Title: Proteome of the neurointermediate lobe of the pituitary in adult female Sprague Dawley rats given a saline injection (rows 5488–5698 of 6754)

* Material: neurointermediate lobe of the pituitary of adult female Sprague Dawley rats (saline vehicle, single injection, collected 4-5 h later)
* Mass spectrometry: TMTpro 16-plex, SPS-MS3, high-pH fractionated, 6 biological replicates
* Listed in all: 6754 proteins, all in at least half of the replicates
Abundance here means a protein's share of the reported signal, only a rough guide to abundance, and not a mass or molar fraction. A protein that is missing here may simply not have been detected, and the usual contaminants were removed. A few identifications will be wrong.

{"Gene": "Dnajc24", "Protein name": "DnaJ heat shock protein family (Hsp40) member C24", "Amount (ppm)": 17}
{"Gene": "Tmem230", "Protein name": "Transmembrane protein 230", "Amount (ppm)": 17}
{"Gene": "Casp2", "Protein name": "Caspase-2", "Amount (ppm)": 17}
{"Gene": "Tbc1d7", "Protein name": "TBC1 domain family, member 7", "Amount (ppm)": 17}
{"Gene": "C1qtnf4", "Protein name": "C1q and TNF-related 4", "Amount (ppm)": 17}
{"Gene": "Ccdc43", "Protein name": "Coiled-coil domain-containing protein 43", "Amount (ppm)": 17}
{"Gene": "Htra1", "Protein name": "Serine protease HTRA1", "Amount (ppm)": 17}
{"Gene": "Cyb5b", "Protein name": "Cytochrome b5 type B", "Amount (ppm)": 17}
{"Gene": "Otud6b", "Protein name": "Ubiquitinyl hydrolase 1", "Amount (ppm)": 17}
{"Gene": "Rps4y2", "Protein name": "40S ribosomal protein S4", "Amount (ppm)": 17}
{"Gene": "LOC120100784", "Protein name": "Spindlin-1-like", "Amount (ppm)": 17}
{"Gene": "Heatr1", "Protein name": "HEAT repeat-containing protein 1", "Amount (ppm)": 17}
{"Gene": "Ftsj3", "Protein name": "pre-rRNA 2'-O-ribose RNA methyltransferase FTSJ3", "Amount (ppm)": 17}
{"Gene": "RGD1309104", "Protein name": "Similar to RIKEN cDNA 1700025G04 gene", "Amount (ppm)": 17}
{"Gene": "Mark1", "Protein name": "Serine/threonine-protein kinase MARK1", "Amount (ppm)": 17}
{"Gene": "Gopc", "Protein name": "Golgi-associated PDZ and coiled-coil motif-containing", "Amount (ppm)": 17}
{"Gene": "Gnl3", "Protein name": "Guanine nucleotide-binding protein-like 3", "Amount (ppm)": 17}
{"Gene": "Zfp566", "Protein name": "Zinc finger protein 566", "Amount (ppm)": 17}
{"Gene": "Rpl35", "Protein name": "Large ribosomal subunit protein uL29", "Amount (ppm)": 17}
{"Gene": "Sec14l1", "Protein name": "SEC14-like lipid-binding 1", "Amount (ppm)": 17}
{"Gene": "Ptprm", "Protein name": "Protein tyrosine phosphatase, receptor type, M", "Amount (ppm)": 17}
{"Gene": "Smad2", "Protein name": "Mothers against decapentaplegic homolog", "Amount (ppm)": 17}
{"Gene": "Ythdf2", "Protein name": "YTH N(6)-methyladenosine RNA-binding protein 2", "Amount (ppm)": 17}
{"Gene": "Ciao2b", "Protein name": "Cytosolic iron-sulfur assembly component 2B", "Amount (ppm)": 17}
{"Gene": "Sdcbp", "Protein name": "Syntenin-1", "Amount (ppm)": 17}
{"Gene": "Faim2", "Protein name": "Protein lifeguard 2", "Amount (ppm)": 17}
{"Gene": "Pptc7", "Protein name": "Protein phosphatase", "Amount (ppm)": 17}
{"Gene": "Uggt2", "Protein name": "UDP-glucose glycoprotein glucosyltransferase 2", "Amount (ppm)": 17}
{"Gene": "Kcna4", "Protein name": "Potassium voltage-gated channel subfamily A member 4", "Amount (ppm)": 17}
{"Gene": "F5", "Protein name": "Coagulation factor V", "Amount (ppm)": 17}
{"Gene": "Rph3al", "Protein name": "Rab effector Noc2", "Amount (ppm)": 17}
{"Gene": "Zc3h15", "Protein name": "Zinc finger CCCH domain-containing protein 15", "Amount (ppm)": 17}
{"Gene": "Rab13", "Protein name": "Ras-related protein Rab-13", "Amount (ppm)": 17}
{"Gene": "Tusc3", "Protein name": "Tumor suppressor candidate 3", "Amount (ppm)": 17}
{"Gene": "Lratd2", "Protein name": "LRAT domain-containing 2", "Amount (ppm)": 17}
{"Gene": "Zdhhc13", "Protein name": "Zinc finger DHHC-type palmitoyltransferase 13", "Amount (ppm)": 16}
{"Gene": "Vwf", "Protein name": "von Willebrand factor", "Amount (ppm)": 16}
{"Gene": "Tmem168", "Protein name": "Transmembrane protein 168", "Amount (ppm)": 16}
{"Gene": "Sptbn4", "Protein name": "Spectrin beta chain", "Amount (ppm)": 16}
{"Gene": "Gfra1", "Protein name": "GDNF family receptor alpha", "Amount (ppm)": 16}
{"Gene": "Prxl2b", "Protein name": "Prostamide/prostaglandin F synthase", "Amount (ppm)": 16}
{"Gene": "Pdcd2", "Protein name": "Programmed cell death protein 2", "Amount (ppm)": 16}
{"Gene": "Bmp1", "Protein name": "Metalloendopeptidase", "Amount (ppm)": 16}
{"Gene": "Ntn4", "Protein name": "Netrin 4", "Amount (ppm)": 16}
{"Gene": "Armcx1", "Protein name": "Armadillo repeat-containing X-linked protein 1", "Amount (ppm)": 16}
{"Gene": "Fkbp14", "Protein name": "Peptidylprolyl isomerase", "Amount (ppm)": 16}
{"Gene": "Zfx", "Protein name": "Zinc finger protein X-linked", "Amount (ppm)": 16}
{"Gene": "Osbpl3", "Protein name": "Oxysterol-binding protein-like 3", "Amount (ppm)": 16}
{"Gene": "Zfp280d", "Protein name": "Similar to suppressor of hairy wing homolog 4 isoform 1 (Predicted), isoform CRA_b", "Amount (ppm)": 16}
{"Gene": "Sco1", "Protein name": "Similar to SCO cytochrome oxidase deficient homolog 1 (Yeast) (Predicted)", "Amount (ppm)": 16}
{"Gene": "Uaca", "Protein name": "Uveal autoantigen with coiled-coil domains and ankyrin repeats", "Amount (ppm)": 16}
{"Gene": "Ndufaf5", "Protein name": "Arginine-hydroxylase NDUFAF5, mitochondrial", "Amount (ppm)": 16}
{"Gene": "Mrpl9", "Protein name": "Large ribosomal subunit protein bL9m", "Amount (ppm)": 16}
{"Gene": "Plau", "Protein name": "Urokinase-type plasminogen activator", "Amount (ppm)": 16}
{"Gene": "Dpp9", "Protein name": "Dipeptidyl peptidase 9", "Amount (ppm)": 16}
{"Gene": "Krr1", "Protein name": "KRR1, small subunit processome component homolog", "Amount (ppm)": 16}
{"Gene": "Lyrm4", "Protein name": "LYR motif-containing 4", "Amount (ppm)": 16}
{"Gene": "Crabp2", "Protein name": "Cellular retinoic acid-binding protein 2", "Amount (ppm)": 16}
{"Gene": "Slc9a9", "Protein name": "Sodium/hydrogen exchanger 9", "Amount (ppm)": 16}
{"Gene": "Sergef", "Protein name": "Secretion-regulating guanine nucleotide exchange factor", "Amount (ppm)": 16}
{"Gene": "Kdelr1", "Protein name": "ER lumen protein-retaining receptor 1", "Amount (ppm)": 16}
{"Gene": "Myh15", "Protein name": "Myosin, heavy chain 15", "Amount (ppm)": 16}
{"Gene": "Msmo1", "Protein name": "Methylsterol monooxygenase 1", "Amount (ppm)": 16}
{"Gene": "Dpy19l4", "Protein name": "Dpy-19-like 4", "Amount (ppm)": 16}
{"Gene": "Napepld", "Protein name": "N-acyl-phosphatidylethanolamine-hydrolyzing phospholipase D", "Amount (ppm)": 16}
{"Gene": "Gnmt", "Protein name": "Glycine N-methyltransferase", "Amount (ppm)": 16}
{"Gene": "Nfkbib", "Protein name": "NF-kappa-B inhibitor beta", "Amount (ppm)": 16}
{"Gene": "Stx18", "Protein name": "Syntaxin-18", "Amount (ppm)": 16}
{"Gene": "Mgll", "Protein name": "Monoglyceride lipase", "Amount (ppm)": 16}
{"Gene": "Cds1", "Protein name": "Phosphatidate cytidylyltransferase 1", "Amount (ppm)": 16}
{"Gene": "Emc4", "Protein name": "ER membrane protein complex subunit 4", "Amount (ppm)": 16}
{"Gene": "Alpg", "Protein name": "Alkaline phosphatase", "Amount (ppm)": 16}
{"Gene": "Gskip", "Protein name": "GSK3B-interacting protein", "Amount (ppm)": 16}
{"Gene": "Xrcc1", "Protein name": "DNA repair protein XRCC1", "Amount (ppm)": 16}
{"Gene": "LOC314407", "Protein name": "Similar to importin 11", "Amount (ppm)": 16}
{"Gene": "Spats2", "Protein name": "Spermatogenesis-associated, serine-rich 2", "Amount (ppm)": 16}
{"Gene": "Gspt2", "Protein name": "G1 to S phase transition 2", "Amount (ppm)": 16}
{"Gene": "Snx7", "Protein name": "Sorting nexin 7", "Amount (ppm)": 16}
{"Gene": "Ikbkb", "Protein name": "I-kappa-B kinase", "Amount (ppm)": 16}
{"Gene": "Camkv", "Protein name": "CaM kinase-like vesicle-associated protein", "Amount (ppm)": 16}
{"Gene": "Cpm", "Protein name": "Carboxypeptidase M", "Amount (ppm)": 16}
{"Gene": "Mkrn1", "Protein name": "Makorin ring finger protein 1", "Amount (ppm)": 16}
{"Gene": "Gnai3", "Protein name": "Guanine nucleotide-binding protein G(i) subunit alpha-3", "Amount (ppm)": 16}
{"Gene": "Timm9", "Protein name": "Mitochondrial import inner membrane translocase subunit Tim9", "Amount (ppm)": 16}
{"Gene": "Cox15", "Protein name": "COX15 homolog, cytochrome c oxidase assembly protein (Yeast), isoform CRA_a", "Amount (ppm)": 16}
{"Gene": "Rnf141", "Protein name": "RING finger protein 141", "Amount (ppm)": 16}
{"Gene": "Kdm2a", "Protein name": "F-box and leucine-rich repeat protein 11 (Predicted)", "Amount (ppm)": 16}
{"Gene": "LOC100361913", "Protein name": "RCG54286, isoform CRA_a", "Amount (ppm)": 16}
{"Gene": "Mrps27", "Protein name": "Mitochondrial ribosomal protein S27", "Amount (ppm)": 16}
{"Gene": "Pcmtd1", "Protein name": "Protein-L-isoaspartate (D-aspartate) O-methyltransferase domain-containing 1", "Amount (ppm)": 16}
{"Gene": "Soga1", "Protein name": "Suppressor of glucose, autophagy-associated 1", "Amount (ppm)": 16}
{"Gene": "Med1", "Protein name": "Mediator of RNA polymerase II transcription subunit 1", "Amount (ppm)": 16}
{"Gene": "Naaa", "Protein name": "N-acylethanolamine-hydrolyzing acid amidase", "Amount (ppm)": 16}
{"Gene": "Grk5", "Protein name": "G protein-coupled receptor kinase", "Amount (ppm)": 16}
{"Gene": "Adipoq", "Protein name": "Adiponectin, C1Q and collagen domain-containing", "Amount (ppm)": 16}
{"Gene": "Hook2", "Protein name": "Hook microtubule-tethering protein 2", "Amount (ppm)": 16}
{"Gene": "Isoc2", "Protein name": "Isochorismatase domain-containing protein 2", "Amount (ppm)": 16}
{"Gene": "Tmem175", "Protein name": "Endosomal/lysosomal proton channel TMEM175", "Amount (ppm)": 16}
{"Gene": "Cdc37l1", "Protein name": "Hsp90 co-chaperone Cdc37-like 1", "Amount (ppm)": 16}
{"Gene": "Selenon", "Protein name": "Selenoprotein N", "Amount (ppm)": 16}
{"Gene": "Paip2", "Protein name": "Polyadenylate-binding protein-interacting protein 2", "Amount (ppm)": 16}
{"Gene": "Fgd3", "Protein name": "FYVE, RhoGEF and PH domain-containing 3", "Amount (ppm)": 16}
{"Gene": "Fbxo44", "Protein name": "F-box protein 44", "Amount (ppm)": 16}
{"Gene": "Larp4", "Protein name": "La ribonucleoprotein 4", "Amount (ppm)": 16}
{"Gene": "Hopx", "Protein name": "Homeodomain-only protein", "Amount (ppm)": 16}
{"Gene": "Lipt1", "Protein name": "Lipoyltransferase 1", "Amount (ppm)": 16}
{"Gene": "Mcat", "Protein name": "Malonyl-CoA-acyl carrier protein transacylase", "Amount (ppm)": 16}
{"Gene": "Apob", "Protein name": "Apolipoprotein B-100", "Amount (ppm)": 16}
{"Gene": "Bcar1", "Protein name": "Breast cancer anti-estrogen resistance protein 1", "Amount (ppm)": 16}
{"Gene": "Tulp3", "Protein name": "Tubby-like protein", "Amount (ppm)": 16}
{"Gene": "Txnl4a", "Protein name": "Thioredoxin-like protein", "Amount (ppm)": 16}
{"Gene": "LOC685203", "Protein name": "Small membrane A-kinase anchor protein", "Amount (ppm)": 16}
{"Gene": "Tgfb3", "Protein name": "Transforming growth factor beta-3 proprotein", "Amount (ppm)": 16}
{"Gene": "Polr1d", "Protein name": "RCG42593, isoform CRA_b", "Amount (ppm)": 16}
{"Gene": "Mrpl33", "Protein name": "39S ribosomal protein L33, mitochondrial", "Amount (ppm)": 16}
{"Gene": "Npnt", "Protein name": "Nephronectin", "Amount (ppm)": 15}
{"Gene": "Ahdc1", "Protein name": "AT hook, DNA-binding motif,-containing 1", "Amount (ppm)": 15}
{"Gene": "Atf7ip", "Protein name": "Activating transcription factor 7-interacting protein", "Amount (ppm)": 15}
{"Gene": "Maco1", "Protein name": "Macoilin", "Amount (ppm)": 15}
{"Gene": "Pomt1", "Protein name": "Protein O-mannosyl-transferase 1", "Amount (ppm)": 15}
{"Gene": "Brinp2", "Protein name": "BMP/retinoic acid-inducible neural-specific protein 2", "Amount (ppm)": 15}
{"Gene": "Fhip1b", "Protein name": "FHF complex subunit HOOK-interacting protein 1B", "Amount (ppm)": 15}
{"Gene": "Rnf149", "Protein name": "Ring finger protein 149", "Amount (ppm)": 15}
{"Gene": "Map4k3", "Protein name": "Mitogen-activated protein kinase kinase kinase kinase 3", "Amount (ppm)": 15}
{"Gene": "Ksr1", "Protein name": "Kinase suppressor of ras 1", "Amount (ppm)": 15}
{"Gene": "Gmfg", "Protein name": "Glia maturation factor", "Amount (ppm)": 15}
{"Gene": "Slc35a1", "Protein name": "Solute carrier family 35 member A1", "Amount (ppm)": 15}
{"Gene": "Hspb8", "Protein name": "Heat shock protein beta-8", "Amount (ppm)": 15}
{"Gene": "Bicd2", "Protein name": "BICD cargo adaptor 2", "Amount (ppm)": 15}
{"Gene": "Srsf2", "Protein name": "Serine/arginine-rich splicing factor 2", "Amount (ppm)": 15}
{"Gene": "Tom1l1", "Protein name": "TOM1-like protein 1", "Amount (ppm)": 15}
{"Gene": "Adam17", "Protein name": "Disintegrin and metalloproteinase domain-containing protein 17", "Amount (ppm)": 15}
{"Gene": "Nek4", "Protein name": "NIMA-related kinase 4", "Amount (ppm)": 15}
{"Gene": "Hfe", "Protein name": "Hereditary hemochromatosis protein homolog", "Amount (ppm)": 15}
{"Gene": "Utp20", "Protein name": "UTP20 small subunit processome component", "Amount (ppm)": 15}
{"Gene": "Col4a6", "Protein name": "Collagen type IV alpha 6 chain", "Amount (ppm)": 15}
{"Gene": "Tmem237", "Protein name": "Transmembrane protein 237", "Amount (ppm)": 15}
{"Gene": "Yif1a", "Protein name": "Protein YIF1", "Amount (ppm)": 15}
{"Gene": "Psen1", "Protein name": "Presenilin-1", "Amount (ppm)": 15}
{"Gene": "Ppbp", "Protein name": "CXC chemokine RTCK1", "Amount (ppm)": 15}
{"Gene": "Gtf3c5", "Protein name": "General transcription factor IIIC subunit 5", "Amount (ppm)": 15}
{"Gene": "Rpl28", "Protein name": "Large ribosomal subunit protein eL28", "Amount (ppm)": 15}
{"Gene": "Rps21", "Protein name": "Small ribosomal subunit protein eS21", "Amount (ppm)": 15}
{"Gene": "LOC100911672", "Protein name": "Atrophin-1", "Amount (ppm)": 15}
{"Gene": "Igfbp4", "Protein name": "Insulin-like growth factor-binding protein 4", "Amount (ppm)": 15}
{"Gene": "Hectd3", "Protein name": "HECT domain E3 ubiquitin protein ligase 3", "Amount (ppm)": 15}
{"Gene": "Ophn1", "Protein name": "Oligophrenin-1", "Amount (ppm)": 15}
{"Gene": "Pld2", "Protein name": "Phospholipase", "Amount (ppm)": 15}
{"Gene": "Bax", "Protein name": "Apoptosis regulator BAX", "Amount (ppm)": 15}
{"Gene": "Vegfb", "Protein name": "Vascular endothelial growth factor B", "Amount (ppm)": 15}
{"Gene": "Ldb1", "Protein name": "LIM domain-binding 1", "Amount (ppm)": 15}
{"Gene": "Lgi2", "Protein name": "Leucine-rich repeat LGI family, member 2", "Amount (ppm)": 15}
{"Gene": "Chpf2", "Protein name": "Chondroitin-polymerizing factor 2", "Amount (ppm)": 15}
{"Gene": "Sidt1", "Protein name": "SID1 transmembrane family member 1", "Amount (ppm)": 15}
{"Gene": "Xpot", "Protein name": "Exportin for tRNA", "Amount (ppm)": 15}
{"Gene": "Clcn2", "Protein name": "Chloride channel protein 2", "Amount (ppm)": 15}
{"Gene": "Plekha2", "Protein name": "Pleckstrin homology domain-containing A2", "Amount (ppm)": 15}
{"Gene": "Itpr2", "Protein name": "Inositol 1,4,5-trisphosphate-gated calcium channel ITPR2", "Amount (ppm)": 15}
{"Gene": "Gpn1", "Protein name": "GPN-loop GTPase", "Amount (ppm)": 15}
{"Gene": "Dhrs4", "Protein name": "Dehydrogenase/reductase SDR family member 4", "Amount (ppm)": 15}
{"Gene": "Cstf1", "Protein name": "Cleavage stimulation factor subunit 1", "Amount (ppm)": 15}
{"Gene": "Otulin", "Protein name": "Ubiquitinyl hydrolase 1", "Amount (ppm)": 15}
{"Gene": "Map4k4", "Protein name": "Mitogen-activated protein kinase kinase kinase kinase 4", "Amount (ppm)": 15}
{"Gene": "Pcdh10", "Protein name": "Protocadherin 10", "Amount (ppm)": 15}
{"Gene": "Wdr81", "Protein name": "WD repeat-containing protein 81", "Amount (ppm)": 15}
{"Gene": "Csnk1g2", "Protein name": "Casein kinase I isoform gamma-2", "Amount (ppm)": 15}
{"Gene": "Sdf2", "Protein name": "Stromal cell derived factor 2 (Predicted), isoform CRA_b", "Amount (ppm)": 15}
{"Gene": "Cpne4", "Protein name": "Copine 4", "Amount (ppm)": 15}
{"Gene": "Shoc2", "Protein name": "Leucine-rich repeat protein SHOC-2", "Amount (ppm)": 15}
{"Gene": "Crybb1", "Protein name": "Beta-crystallin B1", "Amount (ppm)": 15}
{"Gene": "A0A8I5Y7P7", "Protein name": "Uncharacterized protein", "Amount (ppm)": 15}
{"Gene": "Ecsit", "Protein name": "Evolutionarily conserved signaling intermediate in Toll pathway, mitochondrial", "Amount (ppm)": 15}
{"Gene": "Agrp", "Protein name": "Agouti related protein homolog (Mouse)", "Amount (ppm)": 15}
{"Gene": "Ankle2", "Protein name": "Ankyrin repeat and LEM domain-containing protein 2", "Amount (ppm)": 15}
{"Gene": "Thoc7", "Protein name": "THO complex subunit 7 homolog", "Amount (ppm)": 15}
{"Gene": "Rfc1", "Protein name": "Replication factor C subunit 1", "Amount (ppm)": 15}
{"Gene": "Magt1", "Protein name": "Magnesium transporter protein 1", "Amount (ppm)": 15}
{"Gene": "Tp53rk", "Protein name": "Non-specific serine/threonine protein kinase", "Amount (ppm)": 15}
{"Gene": "Sdr39u1", "Protein name": "Short chain dehydrogenase/reductase family 39U, member 1", "Amount (ppm)": 15}
{"Gene": "Mocs3", "Protein name": "Adenylyltransferase and sulfurtransferase MOCS3", "Amount (ppm)": 15}
{"Gene": "RGD1559896", "Protein name": "Similar to RIKEN cDNA 2310022B05", "Amount (ppm)": 15}
{"Gene": "Tmppe", "Protein name": "Transmembrane protein with metallophosphoesterase domain", "Amount (ppm)": 15}
{"Gene": "Slc6a9", "Protein name": "Sodium- and chloride-dependent glycine transporter 1", "Amount (ppm)": 15}
{"Gene": "Pdcl3", "Protein name": "Phosducin-like protein 3", "Amount (ppm)": 15}
{"Gene": "Slc1a4", "Protein name": "Amino acid transporter", "Amount (ppm)": 15}
{"Gene": "Ttc28", "Protein name": "Tetratricopeptide repeat domain 28", "Amount (ppm)": 15}
{"Gene": "Dock2", "Protein name": "Dedicator of cytokinesis 2", "Amount (ppm)": 15}
{"Gene": "Mcm6", "Protein name": "DNA replication licensing factor MCM6", "Amount (ppm)": 15}
{"Gene": "Oxld1", "Protein name": "Oxidoreductase-like domain-containing 1", "Amount (ppm)": 15}
{"Gene": "Ldhd", "Protein name": "Lactate dehydrogenase D", "Amount (ppm)": 15}
{"Gene": "Cox4i2", "Protein name": "Cytochrome c oxidase subunit 4 isoform 2, mitochondrial", "Amount (ppm)": 15}
{"Gene": "Pcbp3", "Protein name": "Poly(rC)-binding protein 3", "Amount (ppm)": 15}
{"Gene": "Nktr", "Protein name": "Natural killer cell triggering receptor", "Amount (ppm)": 15}
{"Gene": "Unc93b1", "Protein name": "Unc-93 homolog B1, TLR-signaling regulator", "Amount (ppm)": 15}
{"Gene": "Rab4b", "Protein name": "Ras-related protein Rab-4B", "Amount (ppm)": 14}
{"Gene": "Phospho2", "Protein name": "Pyridoxal phosphate phosphatase PHOSPHO2", "Amount (ppm)": 14}
{"Gene": "Cdk18", "Protein name": "Cyclin-dependent kinase 18", "Amount (ppm)": 14}
{"Gene": "Mto1", "Protein name": "Protein MTO1 homolog, mitochondrial", "Amount (ppm)": 14}
{"Gene": "Epha5", "Protein name": "Receptor protein-tyrosine kinase", "Amount (ppm)": 14}
{"Gene": "AABR07061001.1", "Protein name": "Ig-like domain-containing protein", "Amount (ppm)": 14}
{"Gene": "Cpsf4", "Protein name": "Cleavage and polyadenylation-specificity factor subunit 4", "Amount (ppm)": 14}
{"Gene": "Bmpr2", "Protein name": "Receptor protein serine/threonine kinase", "Amount (ppm)": 14}
{"Gene": "Ift57", "Protein name": "Intraflagellar transport protein 57 homolog", "Amount (ppm)": 14}
{"Gene": "Kcnd2", "Protein name": "A-type voltage-gated potassium channel KCND2", "Amount (ppm)": 14}
{"Gene": "Rraga", "Protein name": "Ras-related GTP-binding protein A", "Amount (ppm)": 14}
{"Gene": "Gmeb2", "Protein name": "Glucocorticoid modulatory element binding protein 2, isoform CRA_d", "Amount (ppm)": 14}
{"Gene": "Hykk", "Protein name": "Hydroxylysine kinase", "Amount (ppm)": 14}
{"Gene": "Ca11", "Protein name": "Carbonic anhydrase 11", "Amount (ppm)": 14}
{"Gene": "Cxxc1", "Protein name": "CXXC finger protein 1", "Amount (ppm)": 14}
{"Gene": "Cobll1", "Protein name": "Cordon-bleu WH2 repeat protein-like 1", "Amount (ppm)": 14}
{"Gene": "Gulp1", "Protein name": "PTB domain-containing engulfment adapter protein 1", "Amount (ppm)": 14}